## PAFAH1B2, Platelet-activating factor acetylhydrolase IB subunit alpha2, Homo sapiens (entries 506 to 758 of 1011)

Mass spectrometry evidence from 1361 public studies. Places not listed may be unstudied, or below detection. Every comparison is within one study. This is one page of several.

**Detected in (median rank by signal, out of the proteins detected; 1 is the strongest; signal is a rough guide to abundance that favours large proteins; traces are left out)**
HPAF-II cells: rank 1100 of 3800 (2 studies, 740 to 1500)
RPTEC/TERT1 cells: rank 1100 of 3300 (2 studies, 830 to 1300)
Caki-2 cells: rank 1100 of 3300 (1 study)
melanoma: rank 1600 of 7300 (3 studies, 1400 to 2900)
PL45 cells: rank 920 of 2500 (1 study)
NBL-S cells: rank 1200 of 3900 (1 study)
pancreatic tumor epithelium: rank 1000 of 3200 (1 study)
visceral adipose tissue: rank 880 of 2300 (3 studies, 550 to 920)
jejunal enterocytes: rank 1500 of 6200 (1 study)
SKM-1 cells: rank 1400 of 6000 (1 study)
LOUCY cells: rank 1100 of 3600 (1 study)
adipocytes: rank 1100 of 3700 (2 studies, 480 to 1800)
soleus muscle: rank 1100 of 3600 (1 study)
NCI-H660 cells: rank 1800 of 9500 (1 study)
CD3+ T cells: rank 1000 of 3100 (1 study)
lung alveoli: rank 770 of 1700 (1 study)
peripheral blood leukocytes: rank 1200 of 4100 (1 study)
Huh7 cells (Homo sapiens with Dengue virus): rank 800 of 1800 (1 study)
SK-MEL-2 cells: rank 1500 of 6600 (1 study)
hepatocyte spheroids: rank 1100 of 3200 (3 studies, 630 to 2100)
NCH82 cells: rank 960 of 2600 (1 study)
iPS cells: rank 1100 of 3400 (5 studies, 510 to 1500)
cultured cancer cells: rank 1700 of 8300 (1 study)
MRC-5 cells: rank 1100 of 3500 (3 studies, 740 to 1200)
blood platelets: rank 830 of 1900 (3 studies, 360 to 1400)
LS174T cells: rank 1300 of 4700 (2 studies, 1100 to 1500)
UMRC-2 cells: rank 930 of 2400 (1 study)
esophagus: rank 1100 of 3400 (5 studies, 810 to 1800)
JeKo-1 cells: rank 1400 of 5500 (1 study)
HSB-2 cells: rank 1100 of 3300 (1 study)
type 2 skeletal muscle fibers: rank 840 of 1900 (1 study)
MM6 cells: rank 1500 of 5900 (1 study)
SCC-25 cells: rank 1100 of 3300 (1 study)
prostate cancer organoids: rank 1600 of 7100 (1 study)
MCF7 and T47D cells: rank 1700 of 7400 (1 study)
GP2d cells: rank 1500 of 6200 (1 study)
thrombus: rank 820 of 1800 (2 studies, 810 to 840)
prostate: rank 990 of 2500 (3 studies, 200 to 1200)
A549 cells (Homo sapiens with Human adenovirus C serotype 5): rank 1500 of 5600 (1 study)
THP-1 macrophages: rank 1100 of 3200 (9 studies, middle half 840 to 1400)
SK-MEL-147 cells: rank 1800 of 8000 (1 study)
iPSC-derived neural stem cells: rank 770 of 1500 (1 study)
KG-1 cells: rank 1600 of 6000 (1 study)
myocardium: rank 1100 of 2800 (1 study)
SNU-387 cells: rank 1600 of 6300 (2 studies, 620 to 2600)
lymph node: rank 900 of 2000 (1 study)
heart left ventricle: rank 1500 of 5500 (3 studies, 380 to 1600)
hCMEC/D3 cells: rank 1500 of 5500 (2 studies, 1300 to 1700)
NCI-H1975 cells: rank 1500 of 5500 (2 studies, 1300 to 1700)
pancreatic tumor stroma: rank 880 of 1900 (1 study)
heart: rank 1100 of 3100 (4 studies, 700 to 1700)
CHLA-266 cells: rank 1100 of 2700 (1 study)
skull: rank 1300 of 4200 (2 studies, 760 to 1900)
conventional CD4+ T cells: rank 1100 of 3000 (1 study)
MDA-MB-436 cells: rank 820 of 1600 (1 study)
CuFi-5 cells: rank 1200 of 3700 (1 study)
mature scar: rank 770 of 1400 (1 study)
right atrium: rank 1500 of 5200 (2 studies, 1200 to 1800)
UPMM3 cells: rank 1200 of 3200 (1 study)
HPNE cells: rank 1400 of 4900 (1 study)
liver: rank 1400 of 4800 (18 studies, middle half 1200 to 1700)
HD-MB03 cells: rank 1400 of 4300 (2 studies, 800 to 1900)
motor cortex: rank 1100 of 3000 (1 study)
SK-N-SH cells (Homo sapiens with Severe acute respiratory syndrome coronavirus 2): rank 1400 of 4600 (1 study)
HPDE cells: rank 1000 of 2500 (1 study)
sural nerve: rank 630 of 920 (1 study)
HCCLM3 cells: rank 1600 of 5800 (1 study)
PLB-985 cells: rank 1600 of 5900 (1 study)
pancreatic ductal adenocarcinoma cells: rank 790 of 1400 (1 study)
Kasumi-1 cells: rank 1600 of 5900 (1 study)
T cells: rank 1200 of 3300 (4 studies, 350 to 2200)
LS180 cells: rank 2200 of 11000 (1 study)
ALL-SIL cells: rank 1200 of 3300 (1 study)
ML-2 cells: rank 1600 of 5800 (1 study)
SW480 and SW620 cells: rank 1300 of 3700 (1 study)
colon submucosa/wall: rank 1100 of 3000 (1 study)
Calu-3 cells (Homo sapiens with Severe acute respiratory syndrome coronavirus 2): rank 1800 of 7400 (4 studies, 560 to 3400)
PL-21 cells: rank 1600 of 5700 (1 study)
Caco-2 cells (Homo sapiens with Severe acute respiratory syndrome coronavirus 2): rank 1500 of 5100 (4 studies, 1100 to 2600)
induced hepatocytes: rank 1600 of 5900 (1 study)
OE33 cells: rank 1400 of 4600 (2 studies, 1100 to 1700)
midbrain organoids: rank 1400 of 4400 (2 studies, 700 to 2100)
trophectoderm stem cells: rank 1200 of 3000 (1 study)
LN-229 cells: rank 1100 of 2900 (1 study)
glioblastoma primary cells: rank 1200 of 3200 (1 study)
HL-60 cells: rank 1600 of 5500 (4 studies, 860 to 3700)
pancreatic tumor: rank 1500 of 5100 (4 studies, 1100 to 2000)
SUP-T1 cells: rank 1200 of 3100 (1 study)
gingiva: rank 810 of 1400 (1 study)
iPSC-derived skeletal muscle cells: rank 740 of 1200 (1 study)
LNCaP AI cells: rank 1800 of 6700 (1 study)
iPSC-derived neural stem cells (Homo sapiens with Zika virus): rank 840 of 1500 (1 study)
skeletal muscle: rank 1200 of 2800 (10 studies, middle half 980 to 1400)
CD4+ T cells: rank 1900 of 7700 (3 studies, 920 to 3700)
OCI-AML5 cells: rank 1700 of 5900 (1 study)
regulatory T cells: rank 1200 of 3100 (1 study)
SGBS preadipocytes: rank 1100 of 2600 (1 study)
SQ20B cells: rank 1300 of 3200 (1 study)
HPAC cells: rank 1100 of 2400 (3 studies, 900 to 2300)
colon: rank 1500 of 4400 (7 studies, 840 to 2300)
osteoblasts: rank 1900 of 7100 (1 study)
bone marrow plasma cells: rank 1600 of 4900 (2 studies, 470 to 2600)
H1792 cells: rank 1200 of 2900 (1 study)
luminal progenitor cells: rank 1700 of 5800 (1 study)
RKO cells: rank 1700 of 5900 (7 studies, 680 to 2900)
Tig120 fibroblasts: rank 1300 of 3500 (1 study)
bone marrow stromal stem cells: rank 1400 of 3700 (1 study)
OECM-1 cells: rank 1800 of 6700 (1 study)
PEER cells: rank 1300 of 3400 (1 study)
OCI-AML2 cells: rank 1600 of 5200 (2 studies, 1300 to 1900)
CCRF-CEM cells: rank 1300 of 3600 (1 study)
thyroid: rank 990 of 1900 (3 studies, 720 to 1200)
OCI-AML3 cells: rank 1500 of 4300 (3 studies, 1000 to 1800)
transplanted colon organoids: rank 1500 of 4700 (1 study)
LPS141 cells: rank 1800 of 6600 (1 study)
prostate cancer cells: rank 2100 of 8400 (2 studies, 390 to 3700)
NUGC cells: rank 1100 of 2200 (1 study)
endothelial cells: rank 1500 of 4300 (1 study)
Burkitt lymphoma tumor: rank 1600 of 4900 (1 study)
GAMG cells: rank 1900 of 7000 (2 studies, 1300 to 2500)
MDA-MB-231-LM2 cells: rank 1700 of 5600 (1 study)
tear fluid and conjunctival cells: rank 750 of 1100 (1 study)
muscle-tendon tissue: rank 1200 of 3000 (1 study)
P12-ICHIKAWA cells: rank 1300 of 3300 (1 study)
2102Ep cells: rank 1300 of 3200 (1 study)
LN-18 cells: rank 1100 of 2300 (1 study)
intestine: rank 1100 of 2200 (1 study)
giant cell tumor of bone cells: rank 1900 of 7000 (1 study)
foreskin fibroblasts: rank 1300 of 3000 (3 studies, 470 to 4900)
skeletal muscle fibers: rank 1200 of 2600 (2 studies, 520 to 1800)
glomerulus: rank 940 of 1600 (4 studies, 450 to 1000)
osteosarcoma cells: rank 2000 of 7100 (1 study)
HFF-1 cells (Homo sapiens with Human betaherpesvirus 5): rank 1700 of 5100 (1 study)
BxPC-3 cells: rank 1300 of 3300 (3 studies, 1100 to 1400)
skeletal muscle myotubes: rank 1400 of 3400 (2 studies, 730 to 2000)
meibomian gland carcinoma cells: rank 1400 of 3800 (1 study)
epiretinal membrane: rank 800 of 1200 (1 study)
MCF7-TR cells: rank 840 of 1300 (1 study)
lung tumor: rank 1500 of 4100 (4 studies, 1000 to 3200)
sputum: rank 1100 of 2200 (2 studies, 930 to 1300)
C-28/I2 cells: rank 1500 of 3800 (1 study)
C1R cells: rank 1100 of 2200 (1 study)
Calu-3 cells: rank 2100 of 7400 (2 studies, 550 to 3600)
neural stem cells: rank 2200 of 8400 (2 studies, 680 to 3700)
SIG-M5 cells: rank 1800 of 5800 (1 study)
293T cells: rank 1800 of 5400 (2 studies, 800 to 2700)
DKFZ-BT66 cells: rank 1800 of 5700 (1 study)
A431/CCKBR cells: rank 1400 of 3500 (1 study)
kidney: rank 1400 of 3100 (8 studies, middle half 1100 to 1500)
acute myeloid leukemia cells: rank 1600 of 4300 (1 study)
prostate tumor orthograft (Homo sapiens with Mus musculus): rank 1300 of 3000 (1 study)
C-33 A cells: rank 900 of 1400 (1 study)
bile duct: rank 1700 of 4600 (1 study)
testis: rank 1500 of 3900 (2 studies, 710 to 2300)
type 1 skeletal muscle fibers: rank 1100 of 1900 (1 study)
gastric cancer cell lines: rank 2100 of 7500 (1 study)
HFFF2 cells (Homo sapiens with Human betaherpesvirus 5): rank 2000 of 6800 (1 study)
92-1 cells: rank 1300 of 2900 (1 study)
HFFF-TERT fibroblasts (Homo sapiens with human cytomegalovirus): rank 1900 of 5800 (1 study)
urothelial tumor cells: rank 1500 of 3700 (1 study)
BT-20 cells: rank 1900 of 6000 (2 studies, 180 to 3700)
MOLT-16 cells: rank 1400 of 3400 (1 study)
LX-2 cells: rank 2100 of 7300 (2 studies, 1300 to 3000)
AC16 cells (Homo sapiens with Severe acute respiratory syndrome coronavirus 2): rank 1700 of 4400 (1 study)
fibroblastic foci: rank 910 of 1300 (1 study)
1321N1 cells: rank 2600 of 11000 (1 study)
kidney cortex: rank 1700 of 4600 (2 studies)
iPSC-derived cortical neurons: rank 1900 of 5500 (2 studies, 530 to 3200)
Ewing sarcoma xenograft tumors (Homo sapiens with Mus musculus): rank 1900 of 5600 (1 study)
SUM159PT cells: rank 1900 of 5600 (4 studies, 480 to 3100)
placental villi (Homo sapiens with Zika virus): rank 1400 of 3200 (1 study)
TT cells: rank 2300 of 8100 (1 study)
LNCaP-abl cells: rank 1100 of 1900 (1 study)
retina: rank 1600 of 4100 (2 studies, 730 to 2500)
A-498 cells: rank 1900 of 5300 (2 studies, 1100 to 2600)
cancer cell lines: rank 2100 of 6900 (2 studies, 1200 to 3100)
SUIT-2.028 cells: rank 1100 of 1700 (1 study)
BT-549 cells: rank 2200 of 7000 (3 studies, 2100 to 3000)
urothelial tumoroids: rank 1600 of 3800 (1 study)
HSC-6 cells: rank 1500 of 3200 (1 study)
U1 cells (Homo sapiens with Human immunodeficiency virus 1): rank 2100 of 6400 (1 study)
low-density neutrophils: rank 1500 of 3200 (1 study)
MDA-MB-468 cells: rank 2000 of 5600 (5 studies, 620 to 2900)
A549 cells (Homo sapiens with Influenza A virus): rank 2000 of 5600 (3 studies, 1100 to 4900)
Patu-T cells: rank 1400 of 2800 (1 study)
WI-38 cells: rank 1300 of 2500 (1 study)
kidney tubules: rank 1900 of 5000 (1 study)
HPB-ALL cells: rank 1500 of 3200 (1 study)
Purkinje cells: rank 1500 of 3400 (1 study)
prostate tumor xenograft: rank 1000 of 1500 (1 study)
Expi293F cells: rank 1600 of 3400 (1 study)
SKOV3-IP1 cells: rank 2100 of 6300 (1 study)
macrophages: rank 1600 of 3600 (2 studies, 1100 to 2100)
monocyte-derived dendritic cells: rank 1300 of 2100 (1 study)
appendix: rank 1200 of 2000 (1 study)
HFFF2 cells: rank 2200 of 6700 (1 study)
hepatic stellate cells: rank 2200 of 6400 (1 study)
U937 cells: rank 2000 of 5400 (6 studies, 820 to 3500)
placental villi: rank 1600 of 3200 (1 study)
SD-1 cells: rank 2100 of 5700 (1 study)
THP-1 cells (Homo sapiens with Semliki Forest virus): rank 2000 of 4900 (1 study)
bronchoalveolar lavage fluid: rank 1200 of 2000 (3 studies, 500 to 1300)
myospheres: rank 1400 of 2500 (1 study)
HaCaT cells (Homo sapiens with Human alphaherpesvirus 1): rank 2100 of 5800 (1 study)
CD8+ CAR-T cells: rank 2300 of 6400 (1 study)
SNU-C5 cells (Homo sapiens with Escherichia coli): rank 2700 of 9100 (1 study)
adipose tissue mast cells: rank 1500 of 3000 (1 study)
interventricular septum: rank 2100 of 5400 (1 study)
KM12C cells: rank 2300 of 6800 (1 study)
melanoma tumor: rank 1500 of 2700 (1 study)
UPMD2 cells: rank 1600 of 3200 (1 study)
intracellular in epithelial cells (Pseudomonas aeruginosa with Homo sapiens): rank 1900 of 4200 (1 study)
trophoblast stem cells: rank 2100 of 5200 (2 studies, 1800 to 2400)
JSQ-3 cells: rank 1600 of 3300 (1 study)
MD55A3 cells: rank 2500 of 7700 (1 study)
oocytes: rank 1300 of 1900 (1 study)
TIG-3 cells: rank 2400 of 6700 (1 study)
ARPE-19 cells: rank 2400 of 6600 (2 studies, 440 to 4300)
451Lu cells: rank 1800 of 4000 (1 study)
iPSC-derived astrocytes: rank 2400 of 6800 (4 studies, 110 to 3300)
SNU-C5 cells: rank 2600 of 8000 (1 study)
CD4+CCR6+ T cells: rank 2100 of 5000 (1 study)
ovarian clear cell carcinoma cells: rank 2400 of 6100 (1 study)
umbilical cord blood: rank 1400 of 2200 (1 study)
MKN45 cells: rank 1500 of 2400 (1 study)
iris: rank 1600 of 2800 (1 study)
hepatocytes: rank 1900 of 3800 (6 studies, 1100 to 3500)
pancreatic stroma: rank 1400 of 2000 (1 study)
OCI cells: rank 1600 of 2900 (1 study)
induced regulatory T cells: rank 1800 of 3500 (1 study)
urine: rank 1500 of 2300 (2 studies, 1100 to 1800)
kidney tubulointerstitium: rank 2600 of 6800 (1 study)
amniotic fluid cells: rank 1600 of 2700 (1 study)
skin mast cells: rank 1700 of 2900 (1 study)
293T cells (Homo sapiens with Severe acute respiratory syndrome coronavirus 2): rank 2800 of 7600 (1 study)
SW1990 cells: rank 2700 of 7000 (1 study)
SK-MEL-28 cells: rank 3300 of 11000 (1 study)
HK-2 cells (Homo sapiens with Severe acute respiratory syndrome coronavirus 2): rank 2100 of 4300 (1 study)
SeAx cells: rank 1900 of 3500 (1 study)
placenta barrier model: rank 2700 of 7000 (1 study)
iPSC-derived microglia: rank 1800 of 3100 (3 studies, 770 to 2200)
MUTZ-3 cells: rank 2100 of 4200 (1 study)
bladder cancer cell lines: rank 2300 of 4900 (1 study)
ovarian carcinoma: rank 2200 of 4400 (1 study)
COR-L24 cells: rank 3100 of 8500 (1 study)
metastatic pancreatic ductal adenocarcinoma tumor: rank 2800 of 7000 (1 study)
HSMM-C3 cells: rank 2200 of 4100 (1 study)
lymphoblastoid cells: rank 2000 of 3600 (2 studies, 1800 to 2300)
imBMEP-A cells: rank 2000 of 3500 (1 study)
skin-derived mast cells: rank 2200 of 4100 (1 study)
MEL202 R625G-DEG cells: rank 3100 of 7900 (1 study)
SCC61 cells: rank 2000 of 3300 (1 study)
differentiated neural progenitor cells: rank 2700 of 5900 (1 study)